# Homo sapiens XPO5 Exportin-5 (entries 1 to 292 of 876)

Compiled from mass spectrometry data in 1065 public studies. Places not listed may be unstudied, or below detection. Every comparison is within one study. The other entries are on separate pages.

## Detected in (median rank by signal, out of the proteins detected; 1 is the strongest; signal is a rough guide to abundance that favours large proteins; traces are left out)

- BT40 cells — #150 of 4600 (1 study)
- MDA-MB-231-LM2 cells — #170 of 5600 (1 study)
- GSC456 glioblastoma stem cells — #230 of 7000 (1 study)
- embryoid bodies — #250 of 7200 (1 study)
- iPSC-derived neuronal cells — #280 of 7600 (1 study)
- MEL202 R625G-DEG cells — #280 of 7900 (1 study)
- NCI-H929 cells — #330 of 8500 (1 study)
- NALM-6 cells — #330 of 8100 (1 study)
- osteosarcoma cells — #310 of 7100 (1 study)
- JJN-3 cells — #350 of 8400 (1 study)
- Ewing sarcoma xenograft tumors (Homo sapiens with Mus musculus) — #290 of 5600 (1 study)
- K029A cells — #380 of 6600 (1 study)
- JeKo-1 cells — #350 of 5500 (1 study)
- NCI-H1568 cells — #400 of 7200 (1 study)
- TEX cells — #390 of 6800 (1 study)
- imBMEP-A cells — #280 of 3500 (1 study)
- skeletal muscle myotubes — #290 of 3600 (1 study)
- GP2d cells — #420 of 6200 (1 study)
- LM2 cells — #490 of 7400 (1 study)
- cervical squamous cell carcinoma cells — #480 of 6300 (1 study)
- 293T cells (Homo sapiens with Severe acute respiratory syndrome coronavirus 2) — #530 of 7600 (1 study)
- A549 cells (Homo sapiens with Simian adenovirus Y25 with Severe acute respiratory syndrome coronavirus 2) — #490 of 6400 (1 study)
- cultured cancer cells — #570 of 8300 (1 study)
- KG-1 cells — #490 of 6000 (1 study)
- SNU-C5 cells (Homo sapiens with Escherichia coli) — #610 of 9100 (1 study)
- SK-N-BE(2) cells (Homo sapiens with Human alphaherpesvirus 3) — #490 of 5600 (1 study)
- NB1 cells — #610 of 8300 (2 studies, 330 to 890)
- A673 cells — #520 of 5900 (2 studies, 310 to 720)
- D283 Med cells — #660 of 9600 (1 study)
- OCI-Ly1 cells — #610 of 7900 (1 study)
- SNU-C5 cells — #620 of 8000 (1 study)
- MUTZ-3 cells — #470 of 4200 (1 study)
- WaGa cells (Homo sapiens with Merkel cell polyomavirus) — #470 of 4200 (1 study)
- OCI-AML2 cells — #530 of 5200 (2 studies, 450 to 610)
- ovarian clear cell carcinoma cells — #580 of 6100 (1 study)
- MCF7 and T47D cells — #650 of 7400 (1 study)
- naive pluripotent stem cells — #500 of 4300 (1 study)
- SET-2 cells — #590 of 5900 (1 study)
- iPS cells — #450 of 3400 (5 studies, 240 to 1100)
- iPSC-derived neural cells — #710 of 8300 (1 study)
- stem cell-derived cerebral organoids — #590 of 5600 (1 study)
- U1 cells (Homo sapiens with Human immunodeficiency virus 1) — #640 of 6400 (1 study)
- MOLT-4 cells — #600 of 5600 (2 studies, 520 to 670)
- MCF7-TR cells — #450 of 3100 (1 study)
- Burkitt lymphoma tumor — #560 of 4900 (1 study)
- giant cell tumor of bone cells — #670 of 7000 (1 study)
- SCaBER cells — #590 of 5400 (1 study)
- COR-L24 cells — #740 of 8500 (1 study)
- SW1990 cells — #680 of 7000 (1 study)
- HEL92.1.7 cells — #620 of 5800 (1 study)
- SU.86.86 cells — #720 of 7900 (1 study)
- UM-UC-3 cells — #520 of 4100 (2 studies, 260 to 790)
- 293T cells — #600 of 5400 (2 studies, 530 to 670)
- OECM-1 cells — #670 of 6700 (1 study)
- MDA-MB-468 cells — #620 of 5600 (5 studies, 140 to 1200)
- Merkel cell carcinoma xenograft tumor (Homo sapiens with Mus musculus) — #860 of 11000 (1 study)
- MKL-1 cells (Homo sapiens with Merkel cell polyomavirus) — #530 of 3900 (1 study)
- LUHMES cells — #580 of 4700 (2 studies, 480 to 680)
- HLE-B3 cells — #580 of 4600 (1 study)
- Patu-T cells — #450 of 2800 (1 study)
- VM-Cub-1 cells — #420 of 2400 (1 study)
- UT-7 cells — #670 of 5900 (1 study)
- K562 cells — #680 of 5900 (24 studies, middle half 390 to 940)
- DAOY cells — #690 of 5900 (2 studies, 150 to 1200)
- 92-1 cells — #480 of 2900 (1 study)
- HL-60 cells — #660 of 5400 (5 studies, 140 to 1300)
- Flp-In 293 cells — #790 of 7700 (1 study)
- MM6 cells — #700 of 5900 (1 study)
- UPMM3 cells — #520 of 3200 (1 study)
- NB4 cells — #720 of 6000 (1 study)
- EOL-1 cells — #710 of 5900 (1 study)
- HCCLM3 cells — #720 of 5800 (1 study)
- SK-N-BE(2) cells — #760 of 6600 (2 studies, 550 to 980)
- UPMD2 cells — #540 of 3200 (1 study)
- H9 embryonic stem cells — #640 of 4600 (1 study)
- 1321N1 cells — #1000 of 11000 (1 study)
- HaCaT cells (Homo sapiens with Human alphaherpesvirus 1) — #740 of 5800 (1 study)
- U937 cells — #710 of 5400 (6 studies, 430 to 950)
- Flp-In T-REx 293 cells — #880 of 8300 (1 study)
- triple-negative breast cancer cells — #470 of 2300 (1 study)
- HEK293 Flp-In cells — #910 of 8400 (1 study)
- HFFF-TERT fibroblasts (Homo sapiens with Human betaherpesvirus 5) — #830 of 7000 (2 studies, 770 to 890)
- CHME3 cells — #610 of 3800 (1 study)
- tumor pericytes — #740 of 5600 (1 study)
- RT-112 cells — #510 of 2600 (1 study)
- trophectoderm-like cells — #930 of 8600 (1 study)
- iPSC-derived cardiac cells — #850 of 6800 (1 study)
- Mono-Mac-6 cells — #800 of 6000 (1 study)
- Kasumi-1 cells — #690 of 4500 (3 studies, 380 to 1000)
- ME-1 cells — #780 of 5800 (1 study)
- embryonic stem cells — #870 of 7100 (6 studies, 330 to 1900)
- THP-1 macrophages (Homo sapiens with Vaccinia virus) — #890 of 7200 (1 study)
- NT2-D1 cells — #730 of 4800 (1 study)
- T-REx-293 cells — #890 of 7100 (2 studies, 500 to 1300)
- A549 cells (Homo sapiens with Human adenovirus C serotype 5) — #800 of 5600 (1 study)
- RC-K8 cells — #940 of 7800 (1 study)
- HEK293 cells — #800 of 5500 (51 studies, middle half 670 to 1100)
- T-ALL cells — #920 of 7500 (1 study)
- KBM-7 cells — #930 of 7500 (1 study)
- fibroblasts (Homo sapiens with Murine respirovirus) — #920 of 7300 (1 study)
- testis — #830 of 5700 (1 study)
- induced pluripotent stem cells — #920 of 7000 (20 studies, middle half 600 to 1200)
- 143B cells — #740 of 4500 (1 study)
- renal proximal tubular epithelial cells (Homo sapiens with BK polyomavirus) — #960 of 7500 (1 study)
- PLB-985 cells — #860 of 5900 (1 study)
- colon cancer cells — #870 of 6100 (1 study)
- NCI-H292 cells — #510 of 2000 (1 study)
- renal proximal tubular epithelial cells — #990 of 7500 (1 study)
- SW1710 cells — #570 of 2500 (1 study)
- KM12L4a cells — #860 of 5600 (1 study)
- 1BR3-hTERT cells — #990 of 7400 (1 study)
- Panc 10.05 cells — #850 of 5500 (1 study)
- low-grade serous ovarian cancer cells — #670 of 3400 (1 study)
- SH-SY5Y cells — #970 of 7100 (15 studies, middle half 730 to 1400)
- LN-229 cells — #620 of 2900 (1 study)
- SIG-M5 cells — #880 of 5800 (1 study)
- Ewing sarcoma cells — #1000 of 7300 (1 study)
- mammary epithelial and breast cancer cell lines — #770 of 4300 (1 study)
- LP-1 cells — #1100 of 8100 (1 study)
- SK-BR-3 cells — #890 of 5600 (3 studies, 260 to 3200)
- lymphoma cell lines — #1200 of 9100 (1 study)
- PL-21 cells — #910 of 5700 (1 study)
- HaCaT cells — #1000 of 7100 (4 studies, 720 to 2500)
- NCI-H660 cells — #1200 of 9500 (1 study)
- hepatic progenitor cells — #710 of 3400 (1 study)
- HAP1 cells — #1000 of 7000 (12 studies, middle half 660 to 1300)
- KARPAS-45 cells — #710 of 3400 (1 study)
- A431/CCKBR cells — #730 of 3500 (1 study)
- melanoma — #1100 of 7400 (2 studies, 850 to 1300)
- foreskin fibroblasts — #1000 of 7200 (1 study)
- A549 cells (Homo sapiens with Influenza B virus) — #900 of 5300 (1 study)
- RKO cells — #900 of 5200 (9 studies, middle half 820 to 980)
- Expi293F cells — #720 of 3400 (1 study)
- H4 neuroglioma cells — #730 of 3500 (1 study)
- A549-hACE2 cells (Homo sapiens with Severe acute respiratory syndrome coronavirus 2) — #1000 of 6700 (1 study)
- KG-1a cells — #970 of 6000 (1 study)
- lymphoblastoid cells — #760 of 3600 (2 studies, 750 to 760)
- ML-2 cells — #960 of 5800 (1 study)
- HEK293T cells — #930 of 5400 (43 studies, middle half 620 to 1200)
- PeTa cells — #780 of 3700 (1 study)
- Caco-2 cells — #860 of 4500 (7 studies, 630 to 1900)
- LNCaP AI cells — #1100 of 6700 (1 study)
- RS4;11 cells — #990 of 5800 (1 study)
- Caco-2 cells (Homo sapiens with Severe acute respiratory syndrome coronavirus 2) — #930 of 5100 (4 studies, 660 to 2100)
- cultured breast cell line — #1100 of 6900 (1 study)
- SUM159PT cells — #980 of 5600 (5 studies, 330 to 1600)
- KYSE-270 cells — #1200 of 8300 (1 study)
- QBI-293 cells — #1100 of 7000 (1 study)
- Huh1 cells — #1000 of 5900 (2 studies, 200 to 1800)
- urothelial cells (Homo sapiens with BK polyomavirus) — #1100 of 7500 (1 study)
- MOLM-13 cells — #920 of 4800 (4 studies, 820 to 1000)
- BE(2)-C cells — #980 of 5400 (2 studies, 900 to 1100)
- H1792 cells — #710 of 2900 (1 study)
- OCI-AML5 cells — #1000 of 5900 (1 study)
- SCC13 cells — #890 of 4400 (1 study)
- GAMG cells — #1100 of 7000 (2 studies, 1100 to 1200)
- VCaP cells — #1100 of 6300 (2 studies, 620 to 1500)
- NCI-H23 cells — #1000 of 5400 (2 studies, 890 to 1100)
- A549-hACE2 cells — #1100 of 6700 (1 study)
- SK-HEP-1 cells — #820 of 3600 (1 study)
- SKM-1 cells — #1000 of 6000 (1 study)
- HMy2.C1R cells — #1200 of 7700 (1 study)
- THP-1 cells (Homo sapiens with Semliki Forest virus) — #950 of 4900 (1 study)
- glioblastoma stem cells — #800 of 3400 (1 study)
- ChiPS4 cells — #850 of 3900 (1 study)
- Calu-3 cells (Homo sapiens with Severe acute respiratory syndrome coronavirus 2) — #1200 of 7400 (4 studies, 300 to 1900)
- urothelial cells — #1200 of 7500 (1 study)
- UPMM2 cells — #750 of 3000 (1 study)
- colorectal cancer organoids — #1100 of 6300 (2 studies, 950 to 1200)
- SeAx cells — #820 of 3500 (1 study)
- pancreatic stellate cells — #900 of 4200 (1 study)
- dermal microvascular endothelial cells — #1100 of 6700 (2 studies, 550 to 1700)
- CCRF-CEM cells — #840 of 3600 (1 study)
- HCT116 cells — #1000 of 5300 (33 studies, middle half 830 to 1500)
- osteoblasts — #1200 of 7100 (1 study)
- P12-ICHIKAWA cells — #820 of 3300 (1 study)
- Jurkat cells — #1100 of 5600 (19 studies, middle half 780 to 1300)
- IMR-32 cells — #800 of 3200 (1 study)
- LM3 cells — #1000 of 5300 (1 study)
- kidney organoids — #850 of 3500 (1 study)
- mesangial cells — #1200 of 6800 (1 study)
- fibroblasts (Homo sapiens with human cytomegalovirus) — #1200 of 6600 (1 study)
- JSQ-3 cells — #820 of 3300 (1 study)
- A431 cells — #1100 of 6200 (4 studies, 640 to 1700)
- TT cells — #1300 of 8100 (1 study)
- C-28/I2 cells — #900 of 3800 (1 study)
- HepAD38 cells — #960 of 4400 (1 study)
- Huh7 cells (Homo sapiens with MERS coronavirus) — #1200 of 6900 (1 study)
- SNU-423 cells — #1200 of 6600 (1 study)
- HPB-ALL cells — #840 of 3200 (1 study)
- bone marrow plasma cells — #1100 of 5900 (1 study)
- HT-1080 cells — #1000 of 5000 (5 studies, 900 to 2300)
- HEK293T cells (Homo sapiens with Human immunodeficiency virus 1) — #420 of 800 (1 study)
- medulloblastoma — #1300 of 7700 (2 studies, 940 to 1700)
- HEK293A cells — #990 of 4400 (1 study)
- SW620 cells — #1200 of 6500 (5 studies, 810 to 1700)
- U2OS cells — #1100 of 5000 (19 studies, middle half 670 to 1200)
- SK-MEL-28 cells — #1300 of 7000 (2 studies, 1000 to 1500)
- tumor — #1200 of 6200 (1 study)
- H1688 cells — #710 of 2200 (1 study)
- Hep3B2.1-7 cells — #1200 of 6600 (1 study)
- LS180 cells — #1600 of 11000 (1 study)
- TIG-3 cells — #1300 of 6700 (1 study)
- iPSC-derived astrocytes (Homo sapiens with JC polyomavirus) — #1300 of 7600 (1 study)
- SW480 and SW620 cells — #930 of 3700 (1 study)
- neural stem cell spheroids — #790 of 2600 (1 study)
- RD cells — #1400 of 7700 (2 studies, 1200 to 1500)
- CD8+ T cells — #830 of 2900 (1 study)
- SCC61 cells — #890 of 3300 (1 study)
- SD-1 cells — #1200 of 5700 (1 study)
- OPM-2 cells — #1400 of 8100 (1 study)
- OV81.2 cells — #1300 of 7200 (1 study)
- H4 cells — #1100 of 5100 (1 study)
- KCNR cells — #1500 of 8700 (1 study)
- NT2 cells — #1200 of 6100 (2 studies, 1000 to 1400)
- acute myeloid leukemia cells — #1000 of 4300 (1 study)
- bladder cancer cell lines — #1100 of 4900 (1 study)
- pluripotent stem cells — #1200 of 5600 (1 study)
- MIA PaCa-2 cells — #1100 of 5200 (12 studies, middle half 710 to 1400)
- urothelial tumoroids — #970 of 3800 (1 study)
- urothelial tumor cells — #960 of 3700 (1 study)
- differentiated neural progenitor cells — #1200 of 5900 (1 study)
- neural progenitor cells — #1200 of 5700 (5 studies, 990 to 1500)
- C-33 A cells — #580 of 1400 (1 study)
- HD-MB03 cells — #1000 of 4300 (2 studies, 780 to 1300)
- Huh7 cells (Homo sapiens with SARS coronavirus) — #1300 of 6500 (1 study)
- hESC-derived organoids — #1300 of 7200 (1 study)
- ovarian tumor — #1400 of 7300 (3 studies, 1000 to 2400)
- SK-MEL-2 cells — #1300 of 6600 (1 study)
- placenta barrier model — #1300 of 7000 (1 study)
- SW480 cells — #1300 of 6700 (8 studies, middle half 960 to 2000)
- Calu-3 cells — #1400 of 7400 (2 studies, 1300 to 1500)
- BxPC-3 cells — #930 of 3300 (3 studies, 920 to 1400)
- 2102Ep cells — #910 of 3200 (1 study)
- gastric cancer cell lines — #1400 of 7500 (1 study)
- endothelial cells — #1100 of 4300 (1 study)
- HUVEC-CS cells — #1200 of 5900 (1 study)
- NCI-H2030 cells — #1200 of 5600 (2 studies, 1000 to 1400)
- fibroblasts — #1400 of 7000 (4 studies, 940 to 3100)
- U251 cells — #1200 of 5400 (3 studies, 1100 to 2200)
- OCI-AML3 cells — #1100 of 4300 (3 studies, 930 to 1100)
- LS1034 cells — #1500 of 7900 (1 study)
- KM12SM cells — #1300 of 6700 (1 study)
- H1299 cells — #1400 of 7300 (3 studies, 1100 to 2100)
- bone marrow stromal stem cells — #1000 of 3700 (1 study)
- SKOV3-IP1 cells — #1300 of 6300 (1 study)
- SaOS-2 cells — #1200 of 5400 (2 studies, 590 to 1800)
- Mast97 cells — #1600 of 8700 (1 study)
- PEER cells — #960 of 3400 (1 study)
- A375R cells — #1300 of 5600 (1 study)
- HFFF-TERT fibroblasts (Homo sapiens with Vaccinia virus) — #1400 of 6900 (2 studies, 1100 to 1600)
- PNT1A cells — #1200 of 5300 (1 study)
- A2780 cells — #1400 of 7300 (3 studies, 1300 to 2200)
- iPSC-derived cardiomyocyte differentiation culture — #1100 of 4400 (1 study)
- HFFF2 cells (Homo sapiens with Human betaherpesvirus 5) — #1400 of 6800 (1 study)
- RERF-LC-KJ cells — #960 of 3300 (1 study)
- LOUCY cells — #1000 of 3600 (1 study)
- BT-474 cells — #1300 of 5800 (4 studies, 370 to 1800)
- RPMI-8226 cells — #1300 of 6200 (2 studies, 820 to 1900)
- A549 cells (Homo sapiens with Influenza A virus) — #1400 of 7100 (4 studies, 870 to 2300)
- KM12C cells — #1400 of 6800 (1 study)
- A375 cells — #1300 of 5900 (12 studies, middle half 1000 to 1700)
- MCF-7 cells — #1200 of 4600 (32 studies, middle half 820 to 1400)
- HFFF-TERT fibroblasts — #1400 of 6900 (2 studies, 1200 to 1700)
- induced neurons — #1400 of 6700 (4 studies, 950 to 2000)
- ALL-SIL cells — #990 of 3300 (1 study)
- HEL cells — #1300 of 5500 (1 study)
- ACH-3P cells — #890 of 2600 (1 study)
- HEK293T cells (Homo sapiens with Severe acute respiratory syndrome coronavirus 2) — #1300 of 5200 (1 study)
- OCI cells — #950 of 2900 (1 study)
- MDA-MB-231 cells — #1200 of 4600 (36 studies, middle half 640 to 1600)
- prostate tumor orthograft (Homo sapiens with Mus musculus) — #960 of 3000 (1 study)
- DLD-1 cells — #1200 of 4200 (8 studies, middle half 1100 to 1200)
- iPSC-derived neurons — #1500 of 6800 (6 studies, 500 to 2100)
- A-498 cells — #1500 of 7400 (1 study)
- BLM cells — #1600 of 7700 (1 study)
- AC16 cells — #1400 of 6500 (2 studies, 1100 to 1700)
- THP-1 cells — #1300 of 5100 (15 studies, middle half 740 to 1400)
- RD cells (Homo sapiens with Enterovirus A71) — #920 of 2600 (1 study)
- SU-DIPGXIII cells — #920 of 2600 (1 study)
- BT-549 cells — #1400 of 5900 (4 studies, 920 to 1700)
- pancreatic cancer cells — #1500 of 7000 (2 studies, 1200 to 1800)
- fibroblasts (Homo sapiens with Human betaherpesvirus 5) — #1500 of 6900 (1 study)
- HepG2 cells — #1400 of 6000 (20 studies, middle half 900 to 1700)
- Panc-1 cells — #1400 of 5600 (8 studies, middle half 1200 to 1500)
- MDA-MB-435 cells — #820 of 2000 (1 study)
- lentoid bodies — #1700 of 8700 (1 study)
- SK-N-BE(2)-C cells — #1200 of 4700 (1 study)
- Huh7 cells — #1500 of 7000 (12 studies, middle half 1200 to 2600)
- HEK293T cells (Homo sapiens with Human immunodeficiency virus 2) — #540 of 890 (1 study)
- LNCaP cells — #1400 of 6000 (7 studies, 860 to 3800)
- NCI-H838 cells — #1000 of 3100 (1 study)